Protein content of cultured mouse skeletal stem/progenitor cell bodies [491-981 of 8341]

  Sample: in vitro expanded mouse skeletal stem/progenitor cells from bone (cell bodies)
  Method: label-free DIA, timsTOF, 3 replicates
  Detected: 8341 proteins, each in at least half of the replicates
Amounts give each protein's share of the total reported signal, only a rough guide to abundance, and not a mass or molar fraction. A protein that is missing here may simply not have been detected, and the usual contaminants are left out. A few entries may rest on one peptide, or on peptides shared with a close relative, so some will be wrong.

Hnrnpab: 0.042%; Ndufs3: 0.042%; Ptbp1: 0.042%; Myof: 0.042%; Eif3c: 0.042%; Syncrip: 0.042%; Psat1: 0.042%; Vapb: 0.042%; Stx7: 0.042%; Arcn1: 0.042%; Rpl15: 0.042%; Capns1: 0.041%; Dpysl3: 0.041%; H2ac20/Hist2h2aa1: 0.041%; Eif2s3y: 0.041%; Rpn2: 0.041%; Capza2: 0.041%; C1qbp: 0.041%; Mogs: 0.041%; Rps25: 0.041%; Atp12a: 0.041%; Hsd17b4: 0.041%; Rpl26: 0.041%; Rad23b: 0.041%; Itgb1: 0.04%; Hnrnpm: 0.04%; Ifit3: 0.04%; Mlec: 0.04%; Rps21: 0.04%.
Hk1: 0.04%; Twf1: 0.04%; Oxct1: 0.04%; Pygl: 0.039%; Acads: 0.039%; Atp5f1e: 0.039%; H6pd: 0.039%; Rnh1: 0.039%; Coro1b: 0.039%; Oas1a: 0.039%; Dynll1: 0.039%; Psmc2: 0.039%; Rpl37a: 0.039%; Vps26a: 0.039%; Hnrnpul2: 0.039%; H2bc14/H2bc9/H2bc18/…: 0.039%; Eif5a: 0.039%; Ehbp1l1: 0.039%; Hcls1: 0.039%; Hk2: 0.039%; Slc37a2: 0.039%; Copb1: 0.038%; Abcc1: 0.038%; P4ha1: 0.038%; Idh2: 0.038%; Gns: 0.038%; Isg15: 0.038%; Arg1: 0.038%; Tmpo: 0.038%.
Usp5: 0.038%; Sec61g: 0.038%; Pdhb: 0.038%; Mt-Cyb: 0.038%; Vamp3: 0.037%; Slc25a1: 0.037%; Vps35: 0.037%; Cmpk1: 0.037%; Rab6a: 0.037%; Fhl2: 0.037%; Ddx39b: 0.037%; Fasn: 0.037%; Sptan1: 0.037%; Ddx1: 0.037%; Syne3: 0.037%; Grn: 0.037%; Psmd13: 0.037%; Kpnb1: 0.037%; Cacybp: 0.037%; Irgm1: 0.037%; Spcs2: 0.036%; Fau: 0.036%; Lonp1: 0.036%; Psmd2: 0.036%; Hspb1: 0.036%; Atp1a1: 0.036%; Tusc3: 0.036%; Mapk1: 0.036%; Lman1: 0.036%.
Il1rn: 0.036%; Spcs3: 0.036%; Pdlim1: 0.036%; Elavl3: 0.036%; Pls3: 0.036%; Tufm: 0.036%; Hnrnpf: 0.036%; Eif3b: 0.036%; Plod2: 0.035%; Ctsc: 0.035%; Cct7: 0.035%; Lasp1: 0.035%; Abracl: 0.035%; Asph: 0.035%; Nsf: 0.035%; Acly: 0.035%; Nme1: 0.035%; Gaa: 0.035%; Sec31a: 0.035%; Skp1: 0.035%; Lmf2: 0.035%; Igtp: 0.035%; Lipa: 0.035%; Psmd12: 0.035%; Tubb3: 0.035%; Dlst: 0.035%; Atp5pb: 0.034%; Rab5b: 0.034%; Arl8b: 0.034%.
Maoa: 0.034%; Gbp2: 0.034%; Mtpn: 0.034%; Cmpk2: 0.034%; Ptms: 0.034%; Abhd12: 0.034%; Plod1: 0.034%; Lgals9: 0.034%; Atp6v1h: 0.034%; Eif3l: 0.034%; Eif2ak4: 0.034%; Ptges3: 0.034%; Rab8b: 0.034%; Psmc5: 0.034%; Gnb1: 0.034%; Col2a1: 0.033%; Dbi: 0.033%; Gnaq: 0.033%; Spcs1: 0.033%; Gars1: 0.033%; Ptgr1: 0.033%; Aldh18a1: 0.033%; Gm2a: 0.033%; Sec23a: 0.033%; Ero1a: 0.033%; Pck2: 0.033%; Tmod2: 0.033%; Taldo1: 0.033%; Lmnb1: 0.033%.
Tpp2: 0.033%; Rab10: 0.032%; Phb2: 0.032%; Ybx1: 0.032%; Hnrnpc: 0.032%; Asns: 0.032%; Rpl22: 0.032%; Rpl28: 0.032%; Psmc6: 0.032%; Vav1: 0.032%; Rpl31: 0.032%; Lgals3bp: 0.032%; Gvin1: 0.032%; Rac2: 0.032%; Zyx: 0.032%; Scpep1: 0.032%; Pgrmc1: 0.032%; Dnm2: 0.032%; P3h1: 0.032%; Flnc: 0.032%; Rcn2: 0.032%; Pitpna: 0.032%; Ssb: 0.032%; Kars1: 0.032%; Hsd17b12: 0.032%; M6pr: 0.031%; Lap3: 0.031%; Tmem14c: 0.031%; Rps15: 0.031%.
Eif4g1: 0.031%; Fhl3: 0.031%; Ap2s1: 0.031%; Cyp20a1: 0.031%; Cd47: 0.031%; Glg1: 0.031%; Arl8a: 0.031%; Nherf4: 0.031%; Cope: 0.031%; Fhl1: 0.031%; Immt: 0.031%; Rpl3: 0.031%; Picalm: 0.03%; Atp6v1e1: 0.03%; Ctps1: 0.03%; Akr1b8: 0.03%; Snx2: 0.03%; Snrpg: 0.03%; Ap2b1: 0.03%; Strap: 0.03%; Eif4a3: 0.03%; Slc6a6: 0.03%; Tubb2a: 0.03%; Mapk3: 0.03%; Adss2: 0.03%; Alox5ap: 0.03%; Atp5pf: 0.03%; Epb41l2: 0.03%; Tecr: 0.03%.
Ak2: 0.03%; Adh5: 0.03%; Arf5: 0.029%; Dnpep: 0.029%; Ndufa4: 0.029%; Mtap: 0.029%; Tars1: 0.029%; Tmed10: 0.029%; Ostf1: 0.029%; Txndc17: 0.029%; Cpne3: 0.029%; Erlin2: 0.029%; Gpd2: 0.029%; Pebp1: 0.029%; Mthfd1l: 0.029%; Ass1: 0.029%; Napa: 0.029%; Gnpda1: 0.029%; Prkcd: 0.029%; Lars1: 0.029%; Tmem109: 0.029%; Rab5a: 0.028%; Map4: 0.028%; Ube2k: 0.028%; Fermt2: 0.028%; Tubb6: 0.028%; Tmx1: 0.028%; Rap1b: 0.028%; Bcl9: 0.028%.
Pitpnb: 0.028%; Eif4e: 0.028%; Ddx21: 0.028%; Pgls: 0.028%; Snrpd2: 0.028%; Ctnnd1: 0.028%; Trim33: 0.028%; Rcn1: 0.028%; Col3a1: 0.028%; Mylk: 0.028%; Nudc: 0.028%; Tuba3a: 0.028%; Rps29: 0.027%; Col12a1: 0.027%; Itgav: 0.027%; Eif2s1: 0.027%; Ndufv1: 0.027%; F13a1: 0.027%; Cox6c: 0.027%; Vcam1: 0.027%; Dctn2: 0.027%; Ugdh: 0.027%; Kpna4: 0.027%; Ap2a2: 0.027%; Psmd1: 0.027%; Acsl4: 0.027%; Ndufs1: 0.027%; Trap1: 0.027%; Ppp1ca: 0.027%.
Hsph1: 0.027%; Pik3c3: 0.027%; Hook2: 0.027%; Map2k1: 0.027%; Psmd5: 0.026%; Cdc37: 0.026%; Acadl: 0.026%; Lgals3: 0.026%; Dnaja1: 0.026%; Atp5pd: 0.026%; Snap23: 0.026%; RTRAF: 0.026%; Acp2: 0.026%; Mcm6: 0.026%; Psmd3: 0.026%; Sfxn3: 0.026%; Vars1: 0.026%; Rps23: 0.026%; Sh3kbp1: 0.026%; Stmn1: 0.026%; Eif3a: 0.026%; Sec22b: 0.026%; Ctsa: 0.026%; Srsf2: 0.026%; Htatip2: 0.026%; Uso1: 0.026%; Ptgs2: 0.026%; Khdrbs1: 0.026%; Ahsa1: 0.026%.
Impa1: 0.026%; Fermt3: 0.026%; Ube2l3: 0.026%; Tm9sf2: 0.026%; Acaa2: 0.026%; Osbpl8: 0.026%; Gmfb: 0.026%; Esyt1: 0.026%; Sh3gl1: 0.025%; Dhx9: 0.025%; Cct5: 0.025%; Maob: 0.025%; Chmp2a: 0.025%; Dync1li1: 0.025%; Kif3b: 0.025%; Dock2: 0.025%; Trio: 0.025%; S100a10: 0.025%; Rab31: 0.025%; Rnf213: 0.025%; Serbp1: 0.025%; Ppp2cb: 0.025%; Msh6: 0.025%; Api5: 0.025%; Ncf2: 0.025%; Prkaca: 0.025%; S100a9: 0.025%; Acp1: 0.024%; Pdha1: 0.024%.
Baz2a: 0.024%; Rps24: 0.024%; Icam1: 0.024%; Bsg: 0.024%; Myo1c: 0.024%; Rab14: 0.024%; Cse1l: 0.024%; Acad9: 0.024%; Snx5: 0.024%; Tm9sf3: 0.024%; Rab32: 0.024%; Dpp3: 0.024%; Gba1: 0.024%; St13: 0.024%; Dnaja2: 0.024%; Ethe1: 0.024%; Chic2: 0.024%; Scp2: 0.024%; Lrp1: 0.024%; Eif3e: 0.024%; Dbn1: 0.024%; Lrpprc: 0.024%; H1-2: 0.024%; Ssr4: 0.024%; Ube2d3: 0.024%; Ilk: 0.024%; Npepps: 0.023%; Myo1e: 0.023%; Uqcc1: 0.023%.
Psmd6: 0.023%; Cfp: 0.023%; Plek: 0.023%; Wasf2: 0.023%; Mpdu1: 0.023%; Erap1: 0.023%; Snx6: 0.023%; Cd14: 0.023%; Lims1: 0.023%; Samhd1: 0.023%; Arhgef2: 0.023%; Gps1: 0.023%; Atp6v1c1: 0.023%; Sqor: 0.023%; Gstp1: 0.023%; Sec62: 0.023%; Cd68: 0.023%; Pttg1ip: 0.023%; Vps36: 0.023%; Ctnna1: 0.023%; Rab21: 0.023%; Serinc3: 0.023%; Mob1b/Mob1a: 0.023%; Rpl21: 0.023%; Dld: 0.023%; Pdlim7: 0.023%; Cttn: 0.023%; Acadvl: 0.023%; Iars1: 0.023%.
Nsdhl: 0.023%; Arf6: 0.023%; Gspt1: 0.022%; Klk1b8/Klk1b26: 0.022%; Eno3: 0.022%; Cyfip1: 0.022%; Cmc1: 0.022%; Plxnb2: 0.022%; Hmox1: 0.022%; Ldhb: 0.022%; Prkar1a: 0.022%; Cd9: 0.022%; Rasa4: 0.022%; Slc25a35: 0.022%; Pcna: 0.022%; Galnt2: 0.022%; Khsrp: 0.022%; Tomm40: 0.022%; Nenf: 0.022%; Crtap: 0.022%; Prrc1: 0.022%; Gdi1: 0.022%; Aars1: 0.022%; Zbtb1: 0.022%; Srsf7: 0.021%; Pcmt1: 0.021%; Lima1: 0.021%; Cyc1: 0.021%; Slc16a3: 0.021%.
Sars1: 0.021%; Iars2: 0.021%; Esyt2: 0.021%; Ecm1: 0.021%; Tmem43: 0.021%; Mars1: 0.021%; Myo1g: 0.021%; Hsd17b10: 0.021%; Pgrmc2: 0.021%; Nipsnap2: 0.021%; Srprb: 0.021%; Ap3b1: 0.021%; Macroh2a1: 0.021%; P2rx4: 0.021%; Tmem38b: 0.021%; Slc12a4: 0.021%; Septin7: 0.021%; Ehd3: 0.021%; Tmem167a: 0.021%; Atl3: 0.021%; Dynlrb1: 0.021%; Pfkp: 0.021%; Oxsr1: 0.021%; Ykt6: 0.021%; Myh4: 0.021%; Slc25a20: 0.021%; Tagln3: 0.02%; Rpl36a: 0.02%; Eif3h: 0.02%.
Gda: 0.02%; Myl9: 0.02%; Ebp: 0.02%; Atp13a1: 0.02%; Slc25a24: 0.02%; Vapa: 0.02%; Glrx5: 0.02%; Fdps: 0.02%; Tmod3: 0.02%; Fabp4: 0.02%; Kif5b: 0.02%; Csf1r: 0.02%; Arl6ip1: 0.02%; Hadh: 0.02%; Tlr2: 0.02%; Ndufs8: 0.02%; Mtatp8: 0.02%; Ptbp3: 0.02%; Sfpq: 0.02%; Pon3: 0.02%; Abce1: 0.02%; Lta4h: 0.02%; Dnajc3: 0.02%; Nckap1l: 0.02%; Paics: 0.02%; Sparc: 0.02%; Plac8: 0.02%; Atp6v1f: 0.02%; Grpel1: 0.02%.
Eif4g2: 0.02%; Tapbp: 0.02%; Ppa1: 0.02%; Naa15: 0.02%; Eif3d: 0.02%; Acaa1b: 0.02%; Impdh2: 0.02%; Arhgdib: 0.019%; Niban2: 0.019%; Plp2: 0.019%; Mfsd10: 0.019%; Nomo1: 0.019%; Slmap: 0.019%; Nans: 0.019%; Stat5b: 0.019%; Ly6e: 0.019%; Itpr1: 0.019%; Parva: 0.019%; Glb1: 0.019%; Lpp: 0.019%; Txnl1: 0.019%; Tmx3: 0.019%; Kdm6b: 0.019%; Wars1: 0.019%; Ankfy1: 0.019%; Gfpt1: 0.019%; Glipr2: 0.019%.